## T-box transcription factor TBX20 (Tbx20) in Rattus norvegicus

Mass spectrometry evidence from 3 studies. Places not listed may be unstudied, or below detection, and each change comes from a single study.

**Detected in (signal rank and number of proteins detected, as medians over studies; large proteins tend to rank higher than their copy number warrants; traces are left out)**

heart — rank 4400 of 6700 (1 study)
primitive heart tube — rank 4700 of 7100 (1 study)

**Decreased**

Tbx18 transduction vs GFP transduction [neonatal rat ventricular myocytes in culture]: 1.5x (n=5)